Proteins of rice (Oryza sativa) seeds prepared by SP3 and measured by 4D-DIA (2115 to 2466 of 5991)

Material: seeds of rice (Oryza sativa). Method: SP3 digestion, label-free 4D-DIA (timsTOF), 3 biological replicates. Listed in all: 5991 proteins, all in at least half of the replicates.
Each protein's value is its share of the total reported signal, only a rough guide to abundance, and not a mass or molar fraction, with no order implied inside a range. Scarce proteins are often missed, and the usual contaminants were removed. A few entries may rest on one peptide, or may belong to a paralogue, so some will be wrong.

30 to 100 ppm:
ABCG51 (ABC transporter G family member 51); AGO4B (Protein argonaute 4B); ALD1 (Aminotransferase ALD1 homolog); AMI1 (Amidase 1); AMY1.4 (Alpha-amylase isozyme 3E); ARP4 (Actin-related protein 4); ATG8A (Autophagy-related protein 8A); B1056G08.121 (Dirigent protein); B1206D04.21-1 (Os06g0731400 protein); BGLU31 (Beta-glucosidase 31); BSL1 (Serine/threonine-protein phosphatase BSL1 homolog); CAB1R (Chlorophyll a-b binding protein 1, chloroplastic); CDKF-1 (Cyclin-dependent kinase F-1); CESA1 (Probable cellulose synthase A catalytic subunit 1 [UDP-forming]); CESA2 (Probable cellulose synthase A catalytic subunit 2 [UDP-forming]); Cht4 (Chitinase 4); CKX5 (Cytokinin dehydrogenase 5).
COI2 (Coronatine-insensitive protein homolog 2); CPK12 (Calcium-dependent protein kinase 12); DAD1 (Dolichyl-diphosphooligosaccharide--protein glycosyltransferase subunit DAD1); DER1 (Derlin-1); GDH1 (Glutamate dehydrogenase 1, mitochondrial); GLDH2 (L-galactono-1,4-lactone dehydrogenase 2, mitochondrial); GLU2 (Endoglucanase 10); GME-1 (GDP-mannose 3,5-epimerase 1); HRD3 (ERAD-associated E3 ubiquitin-protein ligase component HRD3); ISPG (4-hydroxy-3-methylbut-2-en-1-yl diphosphate synthase (ferredoxin), chloroplastic); LOC_Os03g14590 (39 kDa EF-Hand containing protein, putative, expressed); LOC_Os11g05470 (Os11g0152500 protein); LOC_Os11g16410 (At3g03330/T21P5_25); LOC_Os11g26570 (Embryogenic-cell protein 40 (Ecp40)); LOC_Os12g18630 (Expressed protein); LTPL1 (Non-specific lipid transfer protein-like 1); MDAR5 (Monodehydroascorbate reductase 5, chlorplastic).
MPK2 (Mitogen-activated protein kinase 2); MSRA2-1 (Peptide methionine sulfoxide reductase A2-1); nad1 (NADH-ubiquinone oxidoreductase chain 1); nad5 (NADH-ubiquinone oxidoreductase chain 5); NCBP (Eukaryotic translation initiation factor NCBP); OEP21 (Outer envelope pore protein 21, chloroplastic); OJ1047_A06.120 (Mitochondrial pyruvate carrier); OJ1118_G09.115 (Eukaryotic translation initiation factor 5A); OJ1150_E04.123 (Os07g0687500 protein); OJ1369_G08.10-1 (20 kDa chaperonin, chloroplast); OJ1641_C04.126 (Os07g0167200 protein); Os01g0116600 (Os01g0116600 protein); Os01g0139200 (Os01g0139200 protein); Os01g0159400 (Os01g0159400 protein); Os01g0174300 (NADH-cytochrome b5 reductase); Os01g0183000 (Os01g0183000 protein); Os01g0191100 (Acidic ribosomal protein P2a-2).
Os01g0196500 (PRA1 family protein); Os01g0201500 (Os01g0201500 protein); Os01g0214600 (Esterase); Os01g0254200 (Os01g0254200 protein); Os01g0254900 (Os01g0254900 protein); Os01g0256400 (Dynein light chain); Os01g0276100 (Isocitrate dehydrogenase); Os01g0276500 (Os01g0276500 protein); Os01g0327100 (Peroxidase); Os01g0338600 (Os01g0338600 protein); Os01g0579900 (Esterase/lipase/thioesterase family protein-like); Os01g0603000 (Nuclear RNA binding protein); Os01g0647100 (ADP,ATP carrier protein); Os01g0654400 (Os01g0654400 protein); Os01g0665400 (Ribokinase); Os01g0683600 (Os01g0683600 protein); Os01g0700000 (Os01g0700000 protein).
Os01g0720300 (Os01g0720300 protein); Os01g0723200 (40S ribosomal protein S24); Os01g0725900 (Os01g0725900 protein); Os01g0739400 (Os01g0739400 protein); Os01g0750800 (Os01g0750800 protein); Os01g0877300 (Mitotic checkpoint protein); Os01g0878700 (Amino acid carrier); Os01g0880800 (Stearoyl-[acyl-carrier-protein] 9-desaturase 1, chloroplastic); Os01g0916600 (Os01g0916600 protein); Os01g0918200 (Small ubiquitin-related modifier); Os01g0921200 (Mannosyl-oligosaccharide glucosidase); Os02g0106966 (Os02g0106966 protein); Os02g0113800 (Os02g0113800 protein); Os02g0119800 (Os02g0119800 protein); Os02g0120100 (Os02g0120100 protein); Os02g0126700 (Small nuclear ribonucleoprotein E); Os02g0178500 (Dem protein).
Os02g0180700 (Cinnamoyl-CoA reductase); Os02g0204000 (Os02g0204000 protein); Os02g0224400 (Xaa-Pro dipeptidase); Os02g0242900 (Glycosyltransferase); Os02g0265400 (Vacuolar protein sorting-associated protein 29); Os02g0276400 (Os02g0276400 protein); Os02g0317800 (Os02g0317800 protein); Os02g0435000 (Translocation protein SEC62); Os02g0504500 (Os02g0504500 protein); Os02g0525900 (Acetyl-coenzyme A synthetase); Os02g0556100 (Dehydrogenase-like protein); Os02g0593700 (Os02g0593700 protein); Os02g0676000 (Os02g0676000 protein); Os02g0697600 (26S proteosome regulatory subunit-like); Os02g0709800 (GTPase activating protein-like); Os02g0717400 (Clustered mitochondria protein homolog); Os02g0735100 (Os02g0735100 protein).
Os02g0787800 (Diacylglycerol kinase); Os02g0799300 (Os02g0799300 protein); Os02g0810400 (non-specific serine/threonine protein kinase); Os02g0824700 (V-type proton ATPase subunit F); Os03g0133100 (Os03g0133100 protein); Os03g0175600 (Os03g0175600 protein); Os03g0209400 (Os03g0209400 protein); Os03g0241900 (Os03g0241900 protein); Os03g0246800 (Os03g0246800 protein); Os03g0254800 (Chorismate synthase); Os03g0255200 (Os03g0255200 protein); Os03g0318500 (Glucose-6-phosphate 1-dehydrogenase); Os03g0332700 (Os03g0332700 protein); Os03g0333200 (Os03g0333200 protein); Os03g0337600 (Uroporphyrinogen decarboxylase 2, chloroplastic); Os03g0349000 (Nuclear pore protein); Os03g0370500 (Centromere/microtubule binding protein).
Os03g0413400 (Hexosyltransferase); Os03g0593200 (Os03g0593200 protein); Os03g0618300 (Os03g0618300 protein); Os03g0650700 (Os03g0650700 protein); Os03g0663400 (Antifungal thaumatin-like protein); Os03g0708100 (Phytanoyl-CoA dioxygenase 1); Os03g0709000 (Os03g0709000 protein); Os03g0733400 (Zinc finger BED domain-containing protein RICESLEEPER 2); Os03g0806900 (Cytochrome b-c1 complex subunit 7); Os03g0824400 (Dolichol-phosphate mannosyltransferase subunit 1); Os03g0851000 (Nascent polypeptide-associated complex subunit beta); Os04g0404800 (Acetyl-coenzyme A synthetase); Os04g0421900 (Exocyst complex component SEC5); Os04g0423800 (Peroxidase); Os04g0430200 (Os04g0430200 protein); Os04g0439900 (Os04g0439900 protein); Os04g0443500 (Protein phosphatase methylesterase 1).
Os04g0447600 (OSJNBa0064H22.4 protein); Os04g0447800 (Glutamate decarboxylase); Os04g0459500 (Glyceraldehyde-3-phosphate dehydrogenase); Os04g0476800 (Os04g0476800 protein); Os04g0480700 (Os04g0480700 protein); Os04g0533500 (Probable ascorbate-specific transmembrane electron transporter 2); Os04g0570800 (Methyltransferase); Os04g0577000 (Os04g0577000 protein); Os04g0587200 (Os04g0587200 protein); Os04g0599900 (OSJNBa0083N12.8 protein); Os04g0606000 (OSJNBa0035M09.5 protein); Os04g0619500 (OSJNBa0058K23.12 protein); Os04g0624500 (Os04g0624500 protein); Os04g0656100 (Plasma membrane ATPase); Os04g0685600 (Exocyst subunit Exo70 family protein); Os05g0151300 (REF/SRPP-like protein Os05g0151300/LOC_Os05g05940); Os05g0176500 (Os05g0176500 protein).
Os05g0277500 (Germin-like protein 5-1); Os05g0279400 (RING-type E3 ubiquitin transferase); Os05g0302600 (Os05g0302600 protein); Os05g0362500 (Os05g0362500 protein); Os05g0391500 (Os05g0391500 protein); Os05g0395000 (Os05g0395000 protein); Os05g0395300 (Os05g0395300 protein); Os05g0402800 (Os05g0402800 protein); Os05g0415400 (Os05g0415400 protein); Os05g0490200 (Os05g0490200 protein); Os05g0496500 (Latex-abundant protein); Os05g0531200 (Os05g0531200 protein); Os05g0539400 (Beta-galactosidase 8); Os06g0110200 (Os06g0110200 protein); Os06g0112200 (Methylthioadenosine/S-adenosyl homocysteine nucleosidase); Os06g0133900 (3-phosphoshikimate 1-carboxyvinyltransferase); Os06g0140100 (Leucine carboxyl methyltransferase 1 homolog).
Os06g0150400 (Os06g0150400 protein); Os06g0237502 (Os06g0237502 protein); Os06g0265000 (Asparagine synthetase [glutamine-hydrolyzing] 2); Os06g0305200 (Nuclear pore complex protein Nup155); Os06g0306600 (Esterase); Os06g0308300 (Os06g0308300 protein); Os06g0334300 (Os06g0334300 protein); Os06g0354500 (Acyl-coenzyme A oxidase); Os06g0498400 (Os06g0498400 protein); Os06g0528300 (Bet v I allergen-like); Os06g0563300 (Serine/threonine protein phosphatase 2A 55 kDa regulatory subunit B alpha isoform); Os06g0593100 (Os06g0593100 protein); Os06g0602600 (Os06g0602600 protein); Os06g0665100 (Dreg-2 like protein); Os06g0665900 (Thioredoxin O, mitochondrial); Os06g0693500 (Os06g0693500 protein); Os06g0698300 (Probable protein phosphatase 2C 59).
Os06g0698500 (Os06g0698500 protein); Os06g0712400 (NF-E2 inducible protein); Os06g0714100 (NADH dehydrogenase [ubiquinone] 1 beta subcomplex subunit 9); Os06g0714500 (Os06g0714500 protein); Os07g0158200 (Hydrolase, TatD family like protein); Os07g0172500 (DNA-directed RNA polymerase II 13.6K chain); Os07g0187700 (Os07g0187700 protein); Os07g0191200 (Plasma membrane ATPase); Os07g0264100 (Os07g0264100 protein); Os07g0479300 (Carboxypeptidase); Os07g0557500 (Os07g0557500 protein); Os07g0585800 (NADH dehydrogenase [ubiquinone] iron-sulfur protein 4, mitochondrial); Os07g0622200 (Phospho-2-dehydro-3-deoxyheptonate aldolase); Os07g0673500 (Os07g0673500 protein); Os07g0680300 (Os07g0680300 protein); Os07g0692900 (E1 ubiquitin-activating enzyme); Os08g0175200 (Os08g0175200 protein).
Os08g0207000 (Os08g0207000 protein); Os08g0272000 (Os08g0272000 protein); Os08g0447000 (D-3-phosphoglycerate dehydrogenase); Os08g0451000 (Conserved oligomeric Golgi complex subunit 3); Os08g0467500 (HVA22-like protein); Os08g0478200 (ATP synthase subunit d, mitochondrial); Os08g0530000 (Uridine kinase); Os08g0536000 (Pyruvate dehydrogenase E1 component subunit beta-1, mitochondrial); Os08g0547100 (Probable 6-phosphogluconolactonase 3, chloroplastic); Os08g0557100 (Os08g0557100 protein); Os09g0248900 (Os09g0248900 protein); Os09g0284400 (GrpE protein homolog); Os09g0315700 (phosphoenolpyruvate carboxylase); Os09g0370200 (Os09g0370200 protein); Os09g0497400 (ER membrane protein complex subunit 3); Os09g0503100 (Os09g0503100 protein); Os09g0533100 (Pantothenate kinase 2).
Os09g0553600 (Nicotinate-nucleotide pyrophosphorylase [carboxylating], chloroplastic); Os09g0565200 (Nucleic acid-binding protein); Os09g0570300 (Os09g0570300 protein); Os10g0135200 (Os10g0135200 protein); Os10g0190000 (Os10g0190000 protein); Os10g0443200 (Os10g0443200 protein); Os10g0476000 (Os10g0476000 protein); Os10g0492200 (Os10g0492200 protein); Os10g0497100 (1-acyl-sn-glycerol-3-phosphate acyltransferase); Os10g0497900 (Os10g0497900 protein); Os10g0578000 (Os10g0578000 protein); Os10g0579300 (NADH dehydrogenase [ubiquinone] 1 alpha subcomplex subunit 12); Os11g0131900 (non-reducing end alpha-L-arabinofuranosidase); Os11g0133600 (Os11g0133600 protein); Os11g0153800 (40S ribosomal protein S25); Os11g0168300 (Os11g0168300 protein); Os11g0441500 (Glycosyltransferase).
Os11g0472000 (Zinc finger CCCH domain-containing protein 63); Os11g0521500 (Acyl carrier protein); Os11g0592200 (Os11g0592200 protein); Os11g0671000 (Os11g0671000 protein); Os11g0689400 (RNA helicase); Os12g0125400 (Homoserine dehydrogenase); Os12g0165000 (Os12g0165000 protein); Os12g0170100 (Os12g0170100 protein); Os12g0175700 (Transmembrane 9 superfamily member); Os12g0566400 (Os12g0566400 protein); Os12g0582800 (Os12g0582800 protein); Os12g0623500 (Os12g0623500 protein); OSJNBa0007C23.12 (Late embryogenesis abundant protein LEA-2 subgroup domain-containing protein); OSJNBa0028I23.19 (ubiquitinyl hydrolase 1); OSJNBa0035I03.1 (Iron/ascorbate-dependent oxidoreductase); OSJNBa0038K02.39 (Protein DETOXIFICATION); OSJNBa0050F10.6 (Glutathione S-transferase).
OSJNBa0060A14.19 (Uncharacterized protein); OSJNBb0081B07.10 (Os03g0823700 protein); OSJNBb0094O03.19 (N5'-nucleotidase); OsJ_00688 (Fe2OG dioxygenase domain-containing protein); OsJ_01579 (Uncharacterized protein); OsJ_02298 (EF-hand domain-containing protein); OsJ_02570 (N-acetyltransferase domain-containing protein); OsJ_02689 (TGB12K interacting protein 3); OsJ_03507 (AAA+ ATPase domain-containing protein); OsJ_05186 (Eukaryotic translation initiation factor 3 subunit C); OsJ_05188 (NADP-dependent oxidoreductase domain-containing protein); OsJ_05325 (Terpene cyclase/mutase family member); OsJ_05551 (Glycine cleavage system H protein); OsJ_06080 (Cupin type-1 domain-containing protein); OsJ_06391 (Uncharacterized protein); OsJ_06647 (Prefoldin subunit 1); OsJ_06679 (DUF7906 domain-containing protein).
OsJ_08918 (Uncharacterized protein); OsJ_09142 (AP-2 complex subunit alpha); OsJ_10415 (Arogenate dehydratase); OsJ_10590 (DUF7906 domain-containing protein); OsJ_10958 (Uncharacterized protein); OsJ_11791 (Exocyst complex component Sec3 PIP2-binding N-terminal domain-containing protein); OsJ_14075 (Amine oxidase); OsJ_14919 (Uncharacterized protein); OsJ_15609 (Elongation factor G, chloroplastic); OsJ_16390 (OSJNBa0033G05.14 protein); OsJ_16433 (Plant heme peroxidase family profile domain-containing protein); OsJ_16441 (Uncharacterized protein); OsJ_16670 (RCK N-terminal domain-containing protein); OsJ_17136 (Pyridoxal phosphate homeostasis protein); OsJ_18429 (RING-type E3 ubiquitin transferase); OsJ_18465 ('putative endo-1,31,4-beta-D-glucanase); OsJ_18710 (Uncharacterized protein).
OsJ_20234 (AB hydrolase-1 domain-containing protein); OsJ_20804 (Hexosyltransferase); OsJ_22654 (Membrane lipoprotein); OsJ_23097 (Uncharacterized protein); OsJ_23232 (3-glucanase); OsJ_23641 (Uncharacterized protein); OsJ_24922 (SUMO-activating enzyme subunit); OsJ_25200 (Protein kinase domain-containing protein); OsJ_25804 (RRM domain-containing protein); OsJ_26314 (starch synthase); OsJ_26713 (t-SNARE coiled-coil homology domain-containing protein); OsJ_26818 (Synaptotagmin-5); OsJ_27983 (J domain-containing protein); OsJ_28543 (HECT-type E3 ubiquitin transferase); OsJ_29394 (PDZ domain-containing protein); OsJ_29704 (Uncharacterized protein); OsJ_30309 (Transmembrane 9 superfamily member).
OsJ_30371 (Nuclear pore complex protein GP210); OsJ_30924 (Transcription initiation factor IIF subunit alpha); OsJ_31541 (NADP-dependent oxidoreductase domain-containing protein); OsJ_31683 (Macro domain-containing protein); OsJ_32041 (AB hydrolase-1 domain-containing protein); OsJ_32831 (non-reducing end alpha-L-arabinofuranosidase); OsJ_34302 (Prefoldin subunit 2); OsJ_34487 (Barwin domain-containing protein); OsJ_34587 (Nuclear pore complex protein); OsJ_35292 (HVA22-like protein); OsJ_35341 (Peptidase S59 domain-containing protein); OsJ_35559 (AP complex subunit sigma); OsJ_36349 (shikimate dehydrogenase (NADP(+))); OsJ_36912 (Uncharacterized protein); OSK1 (Serine/threonine protein kinase OSK1); OST3 (Probable dolichyl-diphosphooligosaccharide--protein glycosyltransferase subunit 3); P0026H03.16-1 (Os02g0198300 protein).
P0404G11.125-1 (ATP/GTP nucleotide-binding protein); P0406D01.114 (Exocyst complex component Sec8); P0412C04.26 (Alpha-mannosidase); P0470D12.142-1 (Os07g0673400 protein); P0498C03.39-1 (DUF7906 domain-containing protein); P0501G08.38-1 (WD-40 repeat protein-like); P0503D09.119-1 (Fertility-related ORF3 protein); P0585H11.115 (alanine transaminase); P0605D08.22-1 (Hydrolase, alpha/beta fold protein-like); P0613B07.138 (Glucose-6-phosphate 1-dehydrogenase); P0700D12.111 (Os08g0517500 protein); PAP2 (Probable plastid-lipid-associated protein 2, chloroplastic); PDIL5-1 (Protein disulfide isomerase-like 5-1); PPT1 (Phosphoenolpyruvate/phosphate translocator 1, chloroplastic); PSBS1 (Photosystem II 22 kDa protein 1, chloroplastic); PYRB (Aspartate carbamoyltransferase, chloroplastic); PYRD (Dihydroorotate dehydrogenase (quinone), mitochondrial).
RACK1B (Small ribosomal subunit protein RACK1y); RPS26 (Small ribosomal subunit protein eS26); RUB1/RUB2 (Ubiquitin-NEDD8-like protein RUB1); S1FA1 (DNA-binding protein S1FA1); SEC10 (Exocyst complex component 5); SKP1 (SKP1-like protein 1); SPS1 (Probable sucrose-phosphate synthase 1); SPS2 (Probable sucrose-phosphate synthase 2); SRP14 (Signal recognition particle 14 kDa protein); SUMO1 (Small ubiquitin-related modifier 1); SYP132 (Syntaxin-132); U2AF65A (Splicing factor U2af large subunit A).